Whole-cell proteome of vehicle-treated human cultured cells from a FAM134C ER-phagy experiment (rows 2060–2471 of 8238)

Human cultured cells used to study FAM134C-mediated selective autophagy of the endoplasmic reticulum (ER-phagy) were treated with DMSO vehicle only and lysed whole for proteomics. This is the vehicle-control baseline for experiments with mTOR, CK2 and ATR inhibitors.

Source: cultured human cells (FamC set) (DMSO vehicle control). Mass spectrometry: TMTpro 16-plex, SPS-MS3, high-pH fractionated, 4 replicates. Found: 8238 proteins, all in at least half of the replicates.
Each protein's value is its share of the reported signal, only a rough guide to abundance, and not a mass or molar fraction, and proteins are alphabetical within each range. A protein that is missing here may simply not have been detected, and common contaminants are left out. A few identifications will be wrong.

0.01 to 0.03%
* AACS, Acetoacetyl-CoA synthetase
* AAR2, Protein AAR2 homolog
* AARS2, Alanine--tRNA ligase, mitochondrial
* AARSD1, Alanyl-tRNA editing protein Aarsd1
* AASS, Alpha-aminoadipic semialdehyde synthase, mitochondrial
* ABCC1, Multidrug resistance-associated protein 1
* ABHD12, Lysophosphatidylserine lipase ABHD12
* ABR, Active breakpoint cluster region-related protein
* ACOT2, Acyl-coenzyme A thioesterase 2, mitochondrial
* ACTR2, Actin-related protein 2
* ADGRE5, Adhesion G protein-coupled receptor E5
* ADSS2, Adenylosuccinate synthetase isozyme 2
* AGK, Acylglycerol kinase, mitochondrial
* AK4, Adenylate kinase 4, mitochondrial
* ALDH4A1, Delta-1-pyrroline-5-carboxylate dehydrogenase, mitochondrial
* ANKFY1, Rabankyrin-5
* ANKHD1, Ankyrin repeat and KH domain-containing protein 1
* ANKRD11, Ankyrin repeat domain-containing protein 11
* ANP32B, Acidic leucine-rich nuclear phosphoprotein 32 family member B
* ANP32E, Acidic leucine-rich nuclear phosphoprotein 32 family member E
* ANXA3, Annexin A3
* ANXA4, Annexin A4
* ANXA8L1, Annexin A8-like protein 1
* AP3M1, AP-3 complex subunit mu-1
* APTX, Aprataxin
* ARAP1, Arf-GAP with Rho-GAP domain, ANK repeat and PH domain-containing protein 1
* ARAP3, Arf-GAP with Rho-GAP domain, ANK repeat and PH domain-containing protein 3
* ARFGEF1, Brefeldin A-inhibited guanine nucleotide-exchange protein 1
* ARHGAP1, Rho GTPase-activating protein 1
* ARHGAP5, Rho GTPase-activating protein 5
* ARHGEF1, Rho guanine nucleotide exchange factor 1
* ARID2, AT-rich interactive domain-containing protein 2
* ARMC6, Armadillo repeat-containing protein 6
* ARVCF, Splicing regulator ARVCF
* ATAD5, ATPase family AAA domain-containing protein 5
* ATG7, Ubiquitin-like modifier-activating enzyme ATG7
* ATP5IF1, ATPase inhibitor, mitochondrial
* ATP6V1H, V-type proton ATPase subunit H
* ATXN2, Ataxin-2
* AURKB, Aurora kinase B
* AXL, Tyrosine-protein kinase receptor UFO
* BCAT1, Branched-chain-amino-acid aminotransferase, cytosolic
* BIN1, Myc box-dependent-interacting protein 1
* BRAT1, Integrator complex assembly factor BRAT1
* BSG, Basigin
* C2CD5, C2 domain-containing protein 5
* CAB39, Calcium-binding protein 39
* CAPZB, F-actin-capping protein subunit beta
* CAV1, Caveolin-1
* CBR1, Carbonyl reductase [NADPH] 1
* CCDC22, Coiled-coil domain-containing protein 22
* CCDC25, Coiled-coil domain-containing protein 25
* CCDC51, Mitochondrial potassium channel
* CCDC6, Coiled-coil domain-containing protein 6
* CCDC86, Coiled-coil domain-containing protein 86
* CCDC9B, Coiled-coil domain-containing protein 9B
* CCN1, CCN family member 1
* CDC20, Cell division cycle protein 20 homolog
* CDK5RAP2, CDK5 regulatory subunit-associated protein 2
* CENPC, Centromere protein C
* CENPH, Centromere protein H
* CEP55, Centrosomal protein of 55 kDa
* CIRBP, Cold-inducible RNA-binding protein
* CLCC1, Chloride channel CLIC-like protein 1
* CLINT1, Clathrin interactor 1
* CLPTM1, Putative lipid scramblase CLPTM1
* CLTA, Clathrin light chain A
* CMTR1, Cap-specific mRNA (nucleoside-2'-O-)-methyltransferase 1
* CNOT9, CCR4-NOT transcription complex subunit 9
* COG4, Conserved oligomeric Golgi complex subunit 4
* COPE, Coatomer subunit epsilon
* COPG2, Coatomer subunit gamma-2
* COPS6, COP9 signalosome complex subunit 6
* CORO7, Coronin-7
* CPSF7, Cleavage and polyadenylation specificity factor subunit 7
* CSK, Tyrosine-protein kinase CSK
* CSNK1D, Casein kinase I isoform delta
* CSNK2A1, Casein kinase II subunit alpha
* CTSB, Cathepsin B
* CWC27, Spliceosome-associated protein CWC27 homolog
* DBT, Lipoamide acyltransferase component of branched-chain alpha-keto acid dehydrogenase complex, mitochondrial
* DDX11, ATP-dependent DNA helicase DDX11
* DDX49, Probable ATP-dependent RNA helicase DDX49
* DIP2B, Disco-interacting protein 2 homolog B
* DNAJC2, DnaJ homolog subfamily C member 2
* DNTTIP1, Deoxynucleotidyltransferase terminal-interacting protein 1
* DPM1, Dolichol-phosphate mannosyltransferase subunit 1
* DTYMK, Thymidylate kinase
* DUS2, tRNA-dihydrouridine(20) synthase [NAD(P)+]-like
* DYNC1I2, Cytoplasmic dynein 1 intermediate chain 2
* DYNLL1, Dynein light chain 1, cytoplasmic
* EARS2, Nondiscriminating glutamyl-tRNA synthetase EARS2, mitochondrial
* ECI2, Enoyl-CoA delta isomerase 2
* EIF2B5, Translation initiation factor eIF2B subunit epsilon
* EIF4E, Eukaryotic translation initiation factor 4E
* ELOB, Elongin-B
* ELP2, Elongator complex protein 2
* ELP3, Elongator complex protein 3
* EMD, Emerin
* ENO2, Gamma-enolase
* EPB41, Protein 4.1
* EPHX1, Epoxide hydrolase 1
* ERCC3, General transcription and DNA repair factor IIH helicase/translocase subunit XPB
* ERGIC3, Endoplasmic reticulum-Golgi intermediate compartment protein 3
* ERH, Enhancer of rudimentary homolog
* ESPL1, Separin
* EXOC2, Exocyst complex component 2
* EXOC3, Exocyst complex component 3
* EXOC6B, Exocyst complex component 6B
* FAM114A1, Protein NOXP20
* FAM91A1, Protein FAM91A1
* FAM98B, Protein FAM98B
* FARSA, Phenylalanine--tRNA ligase alpha subunit
* FASTKD5, FAST kinase domain-containing protein 5, mitochondrial
* FIBP, Acidic fibroblast growth factor intracellular-binding protein
* FIP1L1, Pre-mRNA 3'-end-processing factor FIP1
* FKBP8, Peptidyl-prolyl cis-trans isomerase FKBP8
* FKBP9, Peptidyl-prolyl cis-trans isomerase FKBP9
* FMNL3, Formin-like protein 3
* FOXRED1, FAD-dependent oxidoreductase domain-containing protein 1
* FTO, Alpha-ketoglutarate-dependent dioxygenase FTO
* FXR2, RNA-binding protein FXR2
* FYTTD1, UAP56-interacting factor
* GADD45GIP1, Large ribosomal subunit protein mL64
* GAN, Gigaxonin
* GAR1, H/ACA ribonucleoprotein complex subunit 1
* GBE1, 1,4-alpha-glucan-branching enzyme
* GCLC, Glutamate--cysteine ligase catalytic subunit
* GET3, ATPase GET3
* GGA1, ADP-ribosylation factor-binding protein GGA1
* GGH, Gamma-glutamyl hydrolase
* GHITM, Growth hormone-inducible transmembrane protein
* GLB1, Beta-galactosidase
* GLMN, Glomulin
* GLO1, Lactoylglutathione lyase
* GNA11, Guanine nucleotide-binding protein subunit alpha-11
* GNPNAT1, Glucosamine 6-phosphate N-acetyltransferase
* GNS, N-acetylglucosamine-6-sulfatase
* GOLIM4, Golgi integral membrane protein 4
* GOLM1, Golgi membrane protein 1
* GPRIN1, G protein-regulated inducer of neurite outgrowth 1
* GPS1, COP9 signalosome complex subunit 1
* GRB2, Growth factor receptor-bound protein 2
* GRHPR, Glyoxylate reductase/hydroxypyruvate reductase
* GSK3B, Glycogen synthase kinase-3 beta
* GTF2F2, General transcription factor IIF subunit 2
* GTF3C5, General transcription factor 3C polypeptide 5
* GUF1, Translation factor GUF1, mitochondrial
* HELZ2, 3'-5' exoribonuclease HELZ2
* HERC4, Probable E3 ubiquitin-protein ligase HERC4
* HEXA, Beta-hexosaminidase subunit alpha
* HEXB, Beta-hexosaminidase subunit beta
* HIBADH, 3-hydroxyisobutyrate dehydrogenase, mitochondrial
* HPRT1, Hypoxanthine-guanine phosphoribosyltransferase
* HRAS, GTPase HRas
* HSD17B12, Very-long-chain 3-oxoacyl-CoA reductase
* HSPA13, Heat shock 70 kDa protein 13
* HSPBP1, Hsp70-binding protein 1
* HSPG2, Basement membrane-specific heparan sulfate proteoglycan core protein
* IFIT5, Interferon-induced protein with tetratricopeptide repeats 5
* INTS14, Integrator complex subunit 14
* INTS3, Integrator complex subunit 3
* INTS4, Integrator complex subunit 4
* INTS8, Integrator complex subunit 8
* IPO8, Importin-8
* IRGQ, Immunity-related GTPase family Q protein
* ISY1, Pre-mRNA-splicing factor ISY1 homolog
* ITCH, E3 ubiquitin-protein ligase Itchy homolog
* ITPA, Inosine triphosphate pyrophosphatase
* IWS1, Protein IWS1 homolog
* JUP, Junction plakoglobin
* KANSL3, KAT8 regulatory NSL complex subunit 3
* KAT7, Histone acetyltransferase KAT7
* KIF3B, Kinesin-like protein KIF3B
* KMT2D, Histone-lysine N-methyltransferase 2D
* KPNA4, Importin subunit alpha-3
* KRI1, Protein KRI1 homolog
* LACTB2, Endoribonuclease LACTB2
* LAMB2, Laminin subunit beta-2
* LCP1, Plastin-2
* LMAN2, Vesicular integral-membrane protein VIP36
* LNPEP, Leucyl-cystinyl aminopeptidase
* LRCH3, DISP complex protein LRCH3
* LRWD1, Leucine-rich repeat and WD repeat-containing protein 1
* LTV1, Protein LTV1 homolog
* LYPLA2, Acyl-protein thioesterase 2
* LZIC, Protein LZIC
* MACROH2A2, Core histone macro-H2A.2
* MAIP1, m-AAA protease-interacting protein 1, mitochondrial
* MAP2K1, Dual specificity mitogen-activated protein kinase kinase 1
* MAP4K5, Mitogen-activated protein kinase kinase kinase kinase 5
* MARCKSL1, MARCKS-related protein
* MCMBP, Mini-chromosome maintenance complex-binding protein
* MEAK7, MTOR-associated protein MEAK7
* MED16, Mediator of RNA polymerase II transcription subunit 16
* MELTF, Melanotransferrin
* MEPCE, 7SK snRNA methylphosphate capping enzyme
* MET, Hepatocyte growth factor receptor
* MGME1, Mitochondrial genome maintenance exonuclease 1
* MIA2, Melanoma inhibitory activity protein 2
* MICALL1, MICAL-like protein 1
* MICU1, Calcium uptake protein 1, mitochondrial
* MPST, 3-mercaptopyruvate sulfurtransferase
* MRPL22, Large ribosomal subunit protein uL22m
* MRPL28, Large ribosomal subunit protein bL28m
* MRPL38, Large ribosomal subunit protein mL38
* MRPL45, Large ribosomal subunit protein mL45
* MRPS2, Small ribosomal subunit protein uS2m
* MRPS23, Small ribosomal subunit protein mS23
* MRPS26, Small ribosomal subunit protein mS26
* MRPS30, Large ribosomal subunit protein mL65
* MTA3, Metastasis-associated protein MTA3
* MTAP, S-methyl-5'-thioadenosine phosphorylase
* MTRR, Methionine synthase reductase
* MVD, Diphosphomevalonate decarboxylase
* MVK, Mevalonate kinase
* MYCBP, c-Myc-binding protein
* NACC1, Nucleus accumbens-associated protein 1
* NCLN, BOS complex subunit NCLN
* NDUFA10, NADH dehydrogenase [ubiquinone] 1 alpha subcomplex subunit 10, mitochondrial
* NDUFV1, NADH dehydrogenase [ubiquinone] flavoprotein 1, mitochondrial
* NEFL, Neurofilament light polypeptide
* NEK9, Serine/threonine-protein kinase Nek9
* NFAT5, Nuclear factor of activated T-cells 5
* NIPSNAP2, Protein NipSnap homolog 2
* NNMT, Nicotinamide N-methyltransferase
* NOB1, RNA-binding protein NOB1
* NOL9, Polynucleotide 5'-hydroxyl-kinase NOL9
* NOP9, Nucleolar protein 9
* NSD3, Histone-lysine N-methyltransferase NSD3
* NSRP1, Nuclear speckle splicing regulatory protein 1
* NUDCD1, NudC domain-containing protein 1
* NUDT5, ADP-sugar pyrophosphatase
* NUDT9, ADP-ribose pyrophosphatase, mitochondrial
* NUP37, Nucleoporin Nup37
* NUSAP1, Nucleolar and spindle-associated protein 1
* OAS3, 2'-5'-oligoadenylate synthase 3
* ODF2, Outer dense fiber protein 2
* OGDHL, 2-oxoglutarate dehydrogenase-like, mitochondrial
* OGFR, Opioid growth factor receptor
* OPTN, Optineurin
* ORC3, Origin recognition complex subunit 3
* OSBPL9, Oxysterol-binding protein-related protein 9
* P3H3, Prolyl 3-hydroxylase 3
* PARVA, Alpha-parvin
* PATJ, InaD-like protein
* PAXBP1, PAX3- and PAX7-binding protein 1
* PCCA, Propionyl-CoA carboxylase alpha chain, mitochondrial
* PCCB, Propionyl-CoA carboxylase beta chain, mitochondrial
* PCF11, Pre-mRNA cleavage complex 2 protein Pcf11
* PDCL3, Phosducin-like protein 3
* PDE12, 2',5'-phosphodiesterase 12
* PDLIM4, PDZ and LIM domain protein 4
* PDP1, [Pyruvate dehydrogenase [acetyl-transferring]]-phosphatase 1, mitochondrial
* PDXK, Pyridoxal kinase
* PEX5, Peroxisomal targeting signal 1 receptor
* PFDN5, Prefoldin subunit 5
* PFN2, Profilin-2
* PHF6, PHD finger protein 6
* PHKB, Phosphorylase b kinase regulatory subunit beta
* PIGT, GPI-anchor transamidase component PIGT
* PLEK2, Pleckstrin-2
* PLOD3, Multifunctional procollagen lysine hydroxylase and glycosyltransferase LH3
* PMM2, Phosphomannomutase 2
* PMS1, PMS1 protein homolog 1
* PNO1, RNA-binding protein PNO1
* PNPLA6, Patatin-like phospholipase domain-containing protein 6
* POLD3, DNA polymerase delta subunit 3
* POLDIP2, Polymerase delta-interacting protein 2
* POLG, DNA polymerase subunit gamma-1
* POLR3E, DNA-directed RNA polymerase III subunit RPC5
* PPIL2, RING-type E3 ubiquitin-protein ligase PPIL2
* PPP2R2A, Serine/threonine-protein phosphatase 2A 55 kDa regulatory subunit B alpha isoform
* PPP2R5E, Serine/threonine-protein phosphatase 2A 56 kDa regulatory subunit epsilon isoform
* PPP4R2, Serine/threonine-protein phosphatase 4 regulatory subunit 2
* PPP6C, Serine/threonine-protein phosphatase 6 catalytic subunit
* PRC1, Protein regulator of cytokinesis 1
* PRCC, Proline-rich protein PRCC
* PRDX2, Peroxiredoxin-2
* PRORP, Mitochondrial ribonuclease P catalytic subunit
* PRPF18, Pre-mRNA-splicing factor 18
* PRPSAP1, Phosphoribosyl pyrophosphate synthase-associated protein 1
* PSAP, Prosaposin
* PSMB3, Proteasome subunit beta type-3
* PSMB4, Proteasome subunit beta type-4
* PSMD5, 26S proteasome non-ATPase regulatory subunit 5
* PSMD8, 26S proteasome non-ATPase regulatory subunit 8
* PSME3IP1, PSME3-interacting protein
* PTGES3, Prostaglandin E synthase 3
* PTK7, Inactive tyrosine-protein kinase 7
* PTPN12, Tyrosine-protein phosphatase non-receptor type 12
* PTRH2, Peptidyl-tRNA hydrolase 2, mitochondrial
* PURA, Transcriptional activator protein Pur-alpha
* QRSL1, Glutamyl-tRNA(Gln) amidotransferase subunit A, mitochondrial
* RAB11FIP5, Rab11 family-interacting protein 5
* RAB1B, Ras-related protein Rab-1B
* RAB35, Ras-related protein Rab-35
* RAB6A, Ras-related protein Rab-6A
* RABGGTA, Geranylgeranyl transferase type-2 subunit alpha
* RAD18, E3 ubiquitin-protein ligase RAD18
* RALB, Ras-related protein Ral-B
* RANBP1, Ran-specific GTPase-activating protein
* RBL1, Retinoblastoma-like protein 1
* RCL1, RNA 3'-terminal phosphate cyclase-like protein
* RCOR1, REST corepressor 1
* RECQL5, ATP-dependent DNA helicase Q5
* RFTN1, Raftlin
* RHOC, Rho-related GTP-binding protein RhoC
* RHOG, Rho-related GTP-binding protein RhoG
* RIOX2, Ribosomal oxygenase 2
* RLF, Zinc finger protein Rlf
* RPF2, Ribosome production factor 2 homolog
* RPL27, Large ribosomal subunit protein eL27
* RPL27A, Large ribosomal subunit protein uL15
* RPS26, Small ribosomal subunit protein eS26
* RRP8, Ribosomal RNA-processing protein 8
* RTN3, Reticulon-3
* SAP18, Histone deacetylase complex subunit SAP18
* SCARB1, Scavenger receptor class B member 1
* SCPEP1, Retinoid-inducible serine carboxypeptidase
* SCRN1, Secernin-1
* SCYL1, N-terminal kinase-like protein
* SDE2, Splicing regulator SDE2
* SDF2L1, Stromal cell-derived factor 2-like protein 1
* SEMA7A, Semaphorin-7A
* SEPHS1, Selenide, water dikinase 1
* SF3B4, Splicing factor 3B subunit 4
* SFXN3, Sideroflexin-3
* SGO2, Shugoshin 2
* SGTB, Small glutamine-rich tetratricopeptide repeat-containing protein beta
* SLAIN2, SLAIN motif-containing protein 2
* SLC25A11, Mitochondrial 2-oxoglutarate/malate carrier protein
* SLFN5, Schlafen family member 5
* SLU7, Pre-mRNA-splicing factor SLU7
* SMARCA2, SWI/SNF-related matrix-associated actin-dependent regulator of chromatin subfamily A member 2
* SMARCE1, SWI/SNF-related matrix-associated actin-dependent regulator of chromatin subfamily E member 1
* SNAP29, Synaptosomal-associated protein 29
* SP100, Nuclear autoantigen Sp-100
* SPATS2, Spermatogenesis-associated serine-rich protein 2
* SPG7, Mitochondrial inner membrane m-AAA protease component paraplegin
* SPTBN2, Spectrin beta chain, non-erythrocytic 2
* SPTLC1, Serine palmitoyltransferase 1
* SPTLC2, Serine palmitoyltransferase 2
* SPTY2D1, Protein SPT2 homolog
* SREK1, Splicing regulatory glutamine/lysine-rich protein 1
* SRGAP2, SLIT-ROBO Rho GTPase-activating protein 2
* SRPK1, SRSF protein kinase 1
* SRSF10, Serine/arginine-rich splicing factor 10
* SRSF5, Serine/arginine-rich splicing factor 5
* SRSF9, Serine/arginine-rich splicing factor 9
* STAMBP, STAM-binding protein
* STK26, Serine/threonine-protein kinase 26
* STRIP1, Striatin-interacting protein 1
* TAF2, Transcription initiation factor TFIID subunit 2
* TAF6, Transcription initiation factor TFIID subunit 6
* TANC1, Protein TANC1
* TASOR, Protein TASOR
* TBC1D23, TBC1 domain family member 23
* TBC1D5, TBC1 domain family member 5
* TBCA, Tubulin-specific chaperone A
* TBL1XR1, F-box-like/WD repeat-containing protein TBL1XR1
* TEP1, Telomerase protein component 1
* TERF2IP, Telomeric repeat-binding factor 2-interacting protein 1
* TFB2M, Dimethyladenosine transferase 2, mitochondrial
* THBS1, Thrombospondin-1
* THOC3, THO complex subunit 3
* THOC6, THO complex subunit 6
* THOP1, Thimet oligopeptidase
* THUMPD1, THUMP domain-containing protein 1
* THYN1, Thymocyte nuclear protein 1
* TM9SF2, Transmembrane 9 superfamily member 2
* TMED4, Transmembrane emp24 domain-containing protein 4
* TMEM87A, Transmembrane protein 87A
* TMX1, Thioredoxin-related transmembrane protein 1
* TNS1, Tensin-1
* TPD52L2, Tumor protein D54
* TPM2, Tropomyosin beta chain
* TRUB2, Pseudouridylate synthase TRUB2, mitochondrial
* TUBG1, Tubulin gamma-1 chain
* TUT7, Terminal uridylyltransferase 7
* TXNDC9, Thioredoxin domain-containing protein 9
* UACA, Uveal autoantigen with coiled-coil domains and ankyrin repeats
* UBASH3B, Ubiquitin-associated and SH3 domain-containing protein B
* UBE2C, Ubiquitin-conjugating enzyme E2 C
* UBE2N, Ubiquitin-conjugating enzyme E2 N
* UBE2T, Ubiquitin-conjugating enzyme E2 T
* UBE2Z, Ubiquitin-conjugating enzyme E2 Z
* UBE4A, Ubiquitin conjugation factor E4 A
* UBXN1, UBX domain-containing protein 1
* USP28, Ubiquitin carboxyl-terminal hydrolase 28
* USP42, Ubiquitin carboxyl-terminal hydrolase 42
* UTP3, Something about silencing protein 10
* VAMP7, Vesicle-associated membrane protein 7
* VAPB, Vesicle-associated membrane protein-associated protein B/C
* VARS2, Valine--tRNA ligase, mitochondrial
* VAT1, Synaptic vesicle membrane protein VAT-1 homolog
* VAT1L, Synaptic vesicle membrane protein VAT-1 homolog-like
* VPS33A, Vacuolar protein sorting-associated protein 33A
* VPS41, Vacuolar protein sorting-associated protein 41 homolog
* VRK2, Serine/threonine-protein kinase VRK2
* WDR11, WD repeat-containing protein 11
* WDR5, WD repeat-containing protein 5
* WRN, Bifunctional 3'-5' exonuclease/ATP-dependent helicase WRN
* XRCC1, DNA repair protein XRCC1
* YTHDC2, 3'-5' RNA helicase YTHDC2
* ZC2HC1A, Zinc finger C2HC domain-containing protein 1A
* ZCCHC8, Zinc finger CCHC domain-containing protein 8
* ZNF280C, Zinc finger protein 280C
* ZNF281, Zinc finger protein 281
* ZNFX1, NFX1-type zinc finger-containing protein 1
* ZWILCH, Protein zwilch homolog
* ZWINT, Outer kinetochore KNL1 complex subunit ZWINT